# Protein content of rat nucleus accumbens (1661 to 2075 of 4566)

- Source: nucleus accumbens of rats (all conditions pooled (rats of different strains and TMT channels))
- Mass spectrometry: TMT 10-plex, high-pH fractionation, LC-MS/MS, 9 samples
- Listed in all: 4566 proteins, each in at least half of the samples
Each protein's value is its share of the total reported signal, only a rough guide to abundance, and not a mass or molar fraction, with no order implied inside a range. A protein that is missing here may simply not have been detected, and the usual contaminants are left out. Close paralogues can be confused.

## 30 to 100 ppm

| gene | description |
| --- | --- |
| 6430548M08Rikl | RIKEN cDNA 6430548M08 gene like |
| A0A0G2JTW1 |  |
| A0A0G2JZD1 |  |
| Abhd12 | Lysophosphatidylserine lipase ABHD12 |
| Ablim1 | Actin-binding LIM protein 1 |
| Acyp2 | Acylphosphatase-2 |
| Adam10 | Disintegrin and metalloproteinase domain-containing protein 10 |
| Adcy9 | Adenylate cyclase type 9 |
| Agrn | Agrin |
| Ahi1 | Jouberin |
| Ahsg | Alpha-2-HS-glycoprotein |
| Aimp2 | Aminoacyl tRNA synthase complex-interacting multifunctional protein 2 |
| Ajm1 | Apical junction component 1 homolog |
| Ak5 | Adenylate kinase isoenzyme 5 |
| Akap12 | A-kinase anchor protein 12 |
| Aldh18a1 |  |
| Ampd3 | AMP deaminase 3 |
| Ank2 | Ankyrin 2 |
| Ankfy1 | Rabankyrin-5 |
| Ankmy2 | Ankyrin repeat and MYND domain containing 2 |
| Ankrd63 |  |
| Anxa11 | Annexin |
| Ap3s2 | Adaptor related protein complex 3 subunit sigma 2 |
| Apba1 | Amyloid-beta A4 precursor protein-binding family A member 1 |
| Aprt | Adenine phosphoribosyltransferase |
| Arfgef3 | ARFGEF family member 3 |
| Arfip2 | Arfaptin-2 |
| Arhgap5 | Rho GTPase-activating protein 5 |
| Arhgef9 | Rho guanine nucleotide exchange factor 9 |
| Arl2 | ADP-ribosylation factor-like protein 2 |
| Arl6 | ADP-ribosylation factor-like protein 6 |
| Arl6ip1 | ADP-ribosylation factor like GTPase 6 interacting protein 1 |
| Armc6 | Armadillo repeat containing 6 |
| Arpp19 | cAMP-regulated phosphoprotein 19 |
| Arsa | Arylsulfatase A |
| Asah1 | Acid ceramidase |
| Asl | Argininosuccinate lyase |
| Aspa | Aspartoacylase |
| Atad1 | Outer mitochondrial transmembrane helix translocase |
| Atat1 | Alpha-tubulin N-acetyltransferase 1 |
| Ate1 | Arginyl-tRNA--protein transferase 1 |
| Atg2b | Autophagy related 2B |
| Atp2c1 | Calcium-transporting ATPase type 2C member 1 |
| Atp5f1d | ATP synthase F(1) complex subunit delta, mitochondrial |
| Atp6ap1 | V-type proton ATPase subunit S1 |
| Atp9a | Phospholipid-transporting ATPase |
| Bcr | Breakpoint cluster region protein |
| Bltp3b | Bridge-like lipid transfer protein family member 3B |
| Bola2 | BolA-like protein 2 |
| Braf | non-specific serine/threonine protein kinase |
| Bri3bp | Bri3 binding protein |
| Brsk1 | Serine/threonine-protein kinase BRSK1 |
| Bsg | Basigin |
| C19h1orf198 | Similar to human chromosome 1 open reading frame 198 |
| Cacna1a | Voltage-dependent P/Q-type calcium channel subunit alpha-1A |
| Cacng3 | Voltage-dependent calcium channel gamma-3 subunit |
| Cadm1 | Cell adhesion molecule 1 |
| Calcoco1 | Calcium-binding and coiled-coil domain-containing protein 1 |
| Camsap3 | Calmodulin regulated spectrin-associated protein family, member 3 |
| Capn5 | Calpain-5 |
| Capza1 | F-actin-capping protein subunit alpha-1 |
| Cavin1 | Caveolae-associated protein 1 |
| Cbs | Cystathionine beta-synthase |
| Ccdc177 | Coiled-coil domain containing 177 |
| Ccdc51 | Mitochondrial potassium channel |
| Ccdc93 | Coiled-coil domain-containing protein 93 |
| Cck | Cholecystokinin |
| Ccny | Cyclin Y |
| Ccsap |  |
| Cdk5rap3 | CDK5 regulatory subunit-associated protein 3 |
| Cdv3 | Protein CDV3 homolog |
| Cfdp1 | Craniofacial development protein 1 |
| Chmp5 | Charged multivesicular body protein 5 |
| Clint1 | Enthoprotin |
| Clip1 | CAP-Gly domain-containing linker protein 1 |
| Clpp | ATP-dependent Clp protease proteolytic subunit |
| Clstn1 | Calsyntenin-1 |
| Cmpk2 | UMP-CMP kinase 2, mitochondrial |
| Cnn3 | Calponin-3 |
| Cnr1 | Cannabinoid receptor 1 |
| Coro2a | Coronin |
| Cpne7 | Copine-7 |
| Cpq | Carboxypeptidase Q |
| Cpt1a | Carnitine O-palmitoyltransferase 1, liver isoform |
| Cpt2 | Carnitine O-palmitoyltransferase 2, mitochondrial |
| Creld1 | Protein disulfide isomerase Creld1 |
| Crip2 | Cysteine-rich protein 2 |
| Crkl | Crk-like protein |
| Cst3 | Cystatin-C |
| Ctnnd1 | Catenin delta 1 |
| Ctps1 | CTP synthase |
| Cul4b | Cullin-4B |
| Cyb5b | Cytochrome b5 type B |
| Czib | CXXC motif containing zinc binding protein |
| D2hgdh | D-2-hydroxyglutarate dehydrogenase, mitochondrial |
| Daam1 | Dishevelled associated activator of morphogenesis 1 |
| Dab2ip | Disabled homolog 2-interacting protein |
| Dag1 | Dystroglycan 1 |
| Dagla | Diacylglycerol lipase-alpha |
| Dbt | Dihydrolipoamide acetyltransferase component of pyruvate dehydrogenase complex |
| Dctn4 | Dynactin subunit 4 |
| Dctn5 | Dynactin subunit 5 |
| Ddx6 | Probable ATP-dependent RNA helicase DDX6 |
| Dgkh | Diacylglycerol kinase |
| Dgkq | Diacylglycerol kinase theta |
| Dhtkd1 | 2-oxoadipate dehydrogenase complex component E1 |
| Dhx15 | RNA helicase |
| Diablo | Diablo IAP-binding mitochondrial protein |
| Dlgap1 | Disks large-associated protein 1 |
| Dmd | Dystrophin |
| Dmxl1 | DmX-like protein 1 |
| Dnaja1 | DnaJ homolog subfamily A member 1 |
| Dnaja4 | DnaJ (Hsp40) homolog, subfamily A, member 4 |
| Dnajc13 | DnaJ heat shock protein family (Hsp40) member C13 |
| Dnm2 | Dynamin-2 |
| Dock4 | Dedicator of cytokinesis protein 4 |
| Ehd4 | EH-domain containing 4 |
| Elavl2 | ELAV-like protein 2 |
| Elfn2 | Extracellular leucine-rich repeat and fibronectin type III domain containing 2 |
| Elp2 | Elongator complex protein 2 |
| Eml1 | Echinoderm microtubule-associated protein-like 1 |
| Eml4 | Echinoderm microtubule-associated protein-like 4 |
| Enah | Protein enabled homolog |
| Enpp5 | Ectonucleotide pyrophosphatase/phosphodiesterase family member 5 |
| Eps15 | Epidermal growth factor receptor pathway substrate 15 |
| Erh | Enhancer of rudimentary homolog |
| Ewsr1 | RNA-binding protein EWS |
| Exoc3 | Exocyst complex component 3 |
| Exoc5 | Exocyst complex component 5 |
| F7F163 |  |
| Fam120b | Constitutive coactivator of peroxisome proliferator-activated receptor gamma |
| Fam131b | Protein FAM131B |
| Farp1 | FERM, ARHGEF and pleckstrin domain-containing protein 1 |
| Fbll1 | Fibrillarin-like 1 |
| Fbxo2 |  |
| Fdps | Farnesyl pyrophosphate synthase |
| Fis1 | Mitochondrial fission 1 protein |
| Fkbp8 | Peptidyl-prolyl cis-trans isomerase FKBP8 |
| Fmnl2 | Formin-like 2 |
| Fn3krp | protein-ribulosamine 3-kinase |
| Fnta | Protein farnesyltransferase/geranylgeranyltransferase type-1 subunit alpha |
| Fxyd7 | FXYD domain-containing ion transport regulator 7 |
| Gaa | Lysosomal alpha-glucosidase |
| Gabrb3 | Gamma-aminobutyric acid receptor subunit beta-3 |
| Gart | Trifunctional purine biosynthetic protein adenosine-3 |
| Gfra2 | GDNF family receptor alpha-2 |
| Gga3 | ADP-ribosylation factor-binding protein GGA3 |
| Glrx3 | Glutaredoxin-3 |
| GLTP | Glycolipid transfer protein |
| Gmds | GDP-mannose 4,6 dehydratase |
| Gng3 | Guanine nucleotide-binding protein subunit gamma |
| Golga3 | Golgin A3 |
| Gpc1 | Glypican-1 |
| Gpc4 | Glypican 4 |
| Gpm6a | Neuronal membrane glycoprotein M6-a |
| Gpx4 | Phospholipid hydroperoxide glutathione peroxidase |
| Grin1 | Glutamate receptor ionotropic, NMDA 1 |
| Gtpbp1 | GTP-binding protein 1 |
| Hap1 | Huntingtin-associated protein 1 |
| Hcfc1 | Host cell factor 1 |
| Hdac11 | Histone deacetylase 11 |
| Hdhd2 | Haloacid dehalogenase-like hydrolase domain-containing protein 2 |
| Hebp1 | Heme-binding protein 1 |
| Hepacam | Hepatic and glial cell adhesion molecule |
| Hibadh | 3-hydroxyisobutyrate dehydrogenase, mitochondrial |
| Hibch | 3-hydroxyisobutyryl-CoA hydrolase, mitochondrial |
| Hmgcl | Hydroxymethylglutaryl-CoA lyase, mitochondrial |
| Hnrnpll | Heterogeneous nuclear ribonucleoprotein L-like |
| Hsbp1 | Heat shock factor-binding protein 1 |
| Hsdl1 | Inactive hydroxysteroid dehydrogenase-like protein 1 |
| Igsf21 | Immunoglobulin superfamily member 21 |
| Ipo7 | Importin 7 |
| Irgq |  |
| Ist1 | IST1 homolog |
| Itgb1bp1 |  |
| Itgb8 | Integrin beta |
| Itpa | Inosine triphosphate pyrophosphatase |
| Jakmip1 | Janus kinase and microtubule-interacting protein 1 |
| Kcna4 | Potassium voltage-gated channel subfamily A member 4 |
| Kcnq2 | Potassium voltage-gated channel subfamily KQT member 2 |
| Khdrbs1 | KH domain-containing, RNA-binding, signal transduction-associated protein 1 |
| Kidins220 | Kinase D-interacting substrate of 220 kDa |
| Kif5a | Kinesin heavy chain isoform 5A |
| Kpna6 | Importin subunit alpha |
| Kras | GTPase KRas |
| Ktn1 | Kinectin 1 |
| Lars1 | Leucine--tRNA ligase, cytoplasmic |
| Lgals1 | Galectin-1 |
| LOC501282 |  |
| Lrba | Lipopolysaccharide-responsive and beige-like anchor protein |
| Lrrc40 | Leucine rich repeat containing 40 |
| Lrrc57 | Leucine-rich repeat-containing protein 57 |
| Lsm6 | U6 snRNA-associated Sm-like protein LSm6 |
| Luc7l2 | RNA-binding protein Luc7-like |
| Lysmd1 | LysM and putative peptidoglycan-binding domain-containing protein 1 |
| Lzic | Protein LZIC |
| Lztfl1 | Leucine zipper transcription factor-like protein 1 |
| Manf | Mesencephalic astrocyte-derived neurotrophic factor |
| Map4k3 | Mitogen-activated protein kinase kinase kinase kinase 3 |
| Mapk3 | Mitogen-activated protein kinase 3 |
| Mapk8ip3 | C-Jun-amino-terminal kinase-interacting protein 3 |
| Mars1 | Methionine--tRNA ligase, cytoplasmic |
| Mast1 | Microtubule-associated serine/threonine-protein kinase 1 |
| Mast3 | non-specific serine/threonine protein kinase |
| Mccc1 | Methylcrotonoyl-CoA carboxylase subunit alpha, mitochondrial |
| Mcts1 | Malignant T-cell-amplified sequence 1 |
| Mff | Mitochondrial fission factor |
| Mlc1 | Modulator of VRAC current 1 |
| Mlec | Malectin |
| Mllt11 | Protein AF1q |
| Mmaa | Metabolism of cobalamin associated A |
| Mmut | Methylmalonyl-CoA mutase, mitochondrial |
| Mogs | Mannosyl-oligosaccharide glucosidase |
| Mpst | 3-mercaptopyruvate sulfurtransferase |
| Mrps22 | Mitochondrial ribosomal protein S22 |
| Mtfr1l | Mitochondrial fission regulator 1-like |
| Mtmr9 |  |
| Mtx2 | Metaxin 2 |
| Mtx3 |  |
| Mylk | Myosin light chain kinase, smooth muscle |
| Nampt | Nicotinamide phosphoribosyltransferase |
| Nap1l5 | Nucleosome assembly protein 1-like 5 |
| Ndel1 | Nuclear distribution protein nudE-like 1 |
| Ndufb11 | NADH dehydrogenase [ubiquinone] 1 beta subcomplex subunit 11, mitochondrial |
| Nme1 | Nucleoside diphosphate kinase A |
| Nop56 | Nucleolar protein 56 |
| Nptx1 | Neuronal pentraxin-1 |
| Nqo1 | NAD(P)H dehydrogenase [quinone] 1 |
| Nras | GTPase NRas |
| Nrxn2 | Neurexin-2 |
| Nt5c3a |  |
| Ntm | Neurotrimin |
| Ntrk2 | BDNF/NT-3 growth factors receptor |
| Nucb2 | Nucleobindin-2 |
| Nup93 | Nuclear pore complex protein Nup93 |
| Ociad1 | OCIA domain-containing protein 1 |
| Ocrl | Inositol polyphosphate 5-phosphatase OCRL |
| Osbpl8 | Oxysterol-binding protein |
| Oscp1 | Protein OSCP1 |
| Otud6b | ubiquitinyl hydrolase 1 |
| Oxsm | 3-oxoacyl-[acyl-carrier-protein] synthase, mitochondrial |
| Pafah1b2 | Platelet-activating factor acetylhydrolase IB subunit alpha2 |
| Pafah1b3 | Platelet-activating factor acetylhydrolase IB subunit alpha1 |
| Pak2 | Serine/threonine-protein kinase PAK 2 |
| Pcdh10 | Protocadherin 10 |
| Pcp4l1 | Pcp4l1 protein |
| Pdcd5 | Programmed cell death protein 5 |
| Pde4b | 3',5'-cyclic-AMP phosphodiesterase 4B |
| Pdia6 | Protein disulfide-isomerase A6 |
| Pdpr | Pyruvate dehydrogenase phosphatase regulatory subunit, mitochondrial |
| Pecr | Peroxisomal trans-2-enoyl-CoA reductase |
| Pfdn1 | Prefoldin subunit 1 |
| Pfdn5 | Prefoldin subunit 5 |
| Pfn1 | Profilin-1 |
| Picalm | Phosphatidylinositol-binding clathrin assembly protein |
| Pik3r4 | Phosphoinositide 3-kinase regulatory subunit 4 |
| Pip4k2c | Phosphatidylinositol 5-phosphate 4-kinase type-2 gamma |
| Pithd1 |  |
| Pitpnm2 | Phosphatidylinositol transfer protein, membrane-associated 2 |
| Pitrm1 | Pitrilysin metalloproteinase 1 |
| Plcg1 | 1-phosphatidylinositol 4,5-bisphosphate phosphodiesterase gamma-1 |
| Plcl2 | Phosphoinositide phospholipase C |
| Pld3 | 5'-3' exonuclease PLD3 |
| Plg | Plasminogen |
| Plpbp | Pyridoxal phosphate homeostasis protein |
| Pmpca | Mitochondrial-processing peptidase subunit alpha |
| Pnpt1 | Polyribonucleotide nucleotidyltransferase 1, mitochondrial |
| Ppm1a | Protein phosphatase 1A |
| Ppp1r12b | Protein phosphatase 1 regulatory subunit 12 |
| Ppp1r12c | Protein phosphatase 1 regulatory subunit |
| Ppp1r21 | Protein phosphatase 1 regulatory subunit 21 |
| Ppp2r5b | Serine/threonine-protein phosphatase 2A 56 kDa regulatory subunit beta isoform |
| Ppp3r1 | Calcineurin subunit B type 1 |
| Ppp6c | Serine/threonine-protein phosphatase 6 catalytic subunit |
| Ppt1 | Palmitoyl-protein thioesterase 1 |
| Prex1 | Phosphatidylinositol-3,4,5-trisphosphate-dependent Rac exchange factor 1 |
| Prmt1 | Protein arginine N-methyltransferase 1 |
| Prpf8 | Pre-mRNA-processing-splicing factor 8 |
| Prpsap2 | Phosphoribosyl pyrophosphate synthase-associated protein 2 |
| Prrt1 | Proline-rich transmembrane protein 1 |
| Prxl2b | Prostamide/prostaglandin F synthase |
| Psmd4 |  |
| Ptges2 | Prostaglandin E synthase 2 |
| Ptpn23 | Tyrosine-protein phosphatase non-receptor type 23 |
| Pycr3 | Pyrroline-5-carboxylate reductase 3 |
| Rab31 | Ras-related protein Rab-31 |
| Rab3b | Ras-related protein Rab-3B |
| Rab3gap1 | Rab3 GTPase-activating protein catalytic subunit |
| Rab8b | Ras-related protein Rab-8B |
| Rac3 | Rac family small GTPase 3 |
| Ranbp3 | Ran-binding protein 3 |
| Rapgef1 | CRK SH3-binding GNRP |
| Rb1cc1 | RB1-inducible coiled-coil protein 1 |
| Rbm25l1 |  |
| Rbmx | RNA-binding motif protein, X chromosome |
| Reep1 | Receptor expression-enhancing protein |
| Relch | RAB11-binding protein RELCH |
| Rgs14 | Regulator of G-protein signaling 14 |
| Rgs9 | Regulator of G-protein signaling 9 |
| Rhot1 | Mitochondrial Rho GTPase |
| Rims2 | Regulating synaptic membrane exocytosis protein 2 |
| Rmdn3 | Regulator of microtubule dynamics protein 3 |
| Robo2 | Roundabout guidance receptor 2 |
| Rpl13 | Large ribosomal subunit protein eL13 |
| Rpl17 | Large ribosomal subunit protein uL22 |
| Rpl23a | Large ribosomal subunit protein uL23 |
| Rpl27a | Large ribosomal subunit protein uL15 |
| Rpl35 | Large ribosomal subunit protein uL29 |
| Rpl36a | Large ribosomal subunit protein eL42 |
| Rpl7a | Large ribosomal subunit protein eL8 |
| Rplp2 | Large ribosomal subunit protein P2 |
| Rps15a | Small ribosomal subunit protein uS8 |
| Rps29 | Small ribosomal subunit protein uS14 |
| Rps6ka5 | non-specific serine/threonine protein kinase |
| Rptor | Regulatory associated protein of MTOR, complex 1 |
| Rraga | Ras-related GTP-binding protein A |
| Rsu1 | Ras suppressor protein 1 |
| Ruvbl2 | RuvB-like helicase |
| Sacs | Sacsin |
| Sarm1 | NAD(+) hydrolase SARM1 |
| Sat2 |  |
| Scamp3 | Secretory carrier-associated membrane protein |
| Scamp5 | Secretory carrier-associated membrane protein 5 |
| Sco1 |  |
| Scpep1 | Retinoid-inducible serine carboxypeptidase |
| Scyl2 | SCY1-like protein 2 |
| Sdf2 | Stromal cell derived factor 2 |
| Serbp1 | SERPINE1 mRNA-binding protein 1 |
| Serpina1 | Alpha-1-antiproteinase |
| Sez6l2 | Seizure 6-like protein 2 |
| Sf3a3 | Splicing factor 3a, subunit 3 |
| Sgta | Small glutamine-rich tetratricopeptide repeat-containing protein alpha |
| Sh3bgrl2 | SH3 domain-binding glutamic acid-rich-like protein |
| Sh3glb1 | Endophilin-B1 |
| Shank1 | SH3 and multiple ankyrin repeat domains protein 1 |
| Shtn1 | Shootin-1 |
| Skic3 | SKI3 subunit of superkiller complex |
| Slc15a2 | Solute carrier family 15 member 2 |
| Slc17a6 | Vesicular glutamate transporter 2 |
| Slc25a23 | Mitochondrial adenyl nucleotide antiporter SLC25A23 |
| Slc25a24 | Mitochondrial adenyl nucleotide antiporter SLC25A24 |
| Slc27a4 | Arachidonate--CoA ligase |
| Slc2a1 | Solute carrier family 2, facilitated glucose transporter member 1 |
| Slc38a3 | Sodium-coupled neutral amino acid transporter 3 |
| Slc39a10 | Solute carrier family 39 member 10 |
| Slc4a3 | Anion exchange protein 3 |
| Slc6a3 | Sodium-dependent dopamine transporter |
| Smad4 | Mothers against decapentaplegic homolog 4 |
| Smap2 | Smap2 protein |
| Snrpd2 | Small nuclear ribonucleoprotein Sm D2 |
| Snx4 | Sorting nexin 4 |
| Sord | Sorbitol dehydrogenase |
| Sparcl1 | SPARC-like protein 1 |
| Spata2L | Spermatogenesis associated 2-like |
| Spon1 | Spondin-1 |
| Src | Proto-oncogene tyrosine-protein kinase Src |
| Srgap2 | SLIT-ROBO Rho GTPase-activating protein 2 |
| Srrt |  |
| Srsf3 | Serine/arginine-rich splicing factor 3 |
| Srsf4 | Serine and arginine rich splicing factor 4 |
| Ssbp1 | Single-stranded DNA-binding protein, mitochondrial |
| Stambp | STAM-binding protein |
| Stk39 | STE20/SPS1-related proline-alanine-rich protein kinase |
| Strn3 | Striatin-3 |
| Stt3a | Dolichyl-diphosphooligosaccharide--protein glycosyltransferase subunit STT3A |
| Stub1 | E3 ubiquitin-protein ligase CHIP |
| Stx6 | Syntaxin-6 |
| Suclg2 | Succinate--CoA ligase [GDP-forming] subunit beta, mitochondrial |
| Supv3l1 | ATP-dependent RNA helicase SUPV3L1, mitochondrial |
| Syn3 | Synapsin-3 |
| Syngr1 | Synaptogyrin-1 |
| Synrg | Synergin gamma |
| Tacc2 | Transforming acidic coiled-coil containing protein 2 variant 3 |
| Tagln2 | Transgelin-2 |
| Tanc2 | Protein TANC2 |
| Taok1 | non-specific serine/threonine protein kinase |
| Tbc1d10b | TBC1 domain family, member 10b |
| Tbce | Tubulin-specific chaperone E |
| Tcerg1 | Transcription elongation regulator 1 |
| Tcp11l1 | T-complex 11 like 1 |
| Timm10 | Mitochondrial import inner membrane translocase subunit Tim10 |
| Tjp2 | Tight junction protein 2 |
| Tmcc2 | Transmembrane and coiled-coil domain family 2 |
| Tmed7 | Transmembrane emp24 domain-containing protein 7 |
| Tmpo | Lamina-associated polypeptide 2, isoform beta |
| Tnpo1 | Transportin-1 |
| Tom1 | Target of myb1 homolog (Chicken) |
| Tomm40 | Mitochondrial import receptor subunit TOM40 homolog |
| Top1 | DNA topoisomerase 1 |
| Tpd52 | Tumor protein D52 |
| Tpd52l2 | Tumor protein D54 |
| Trappc9 | Trafficking protein particle complex subunit 9 |
| Tsfm | Elongation factor Ts, mitochondrial |
| Ttc19 | Tetratricopeptide repeat protein 19, mitochondrial |
| Ttr | Transthyretin |
| Ttyh1 | Protein tweety homolog 1 |
| Txn | Thioredoxin |
| Ubl4a | Ubiquitin-like protein 4A |
| Ubqln1 | Ubiquilin-1 |
| Ufd1 | Ubiquitin recognition factor in ER-associated degradation protein 1 |
| Ufm1 | Ubiquitin-fold modifier 1 |
| Vac14 | Protein VAC14 homolog |
| Vcpip1 | Deubiquitinating protein VCPIP1 |
| Vps18 | Vacuolar protein sorting-associated protein 18 homolog |
| Vps26a | Vacuolar protein sorting-associated protein 26A |
| Vps28 | Vacuolar protein sorting-associated protein 28 homolog |
| Vps33a | Vacuolar protein sorting-associated protein 33A |
| Vps45 | Vacuolar protein sorting-associated protein 45 |
| Vti1b | Vesicle transport through interaction with t-SNAREs homolog 1B |
| Wdr13 | WD repeat domain 13 |
| Xkr4 | XK-related protein 4 |
| Yars2 | Tyrosine--tRNA ligase, mitochondrial |
| Ylpm1 | YLP motif-containing protein 1 |
| Zfr | Zinc finger RNA-binding protein |
| Zzef1 | Zinc finger ZZ-type and EF-hand domain containing 1 |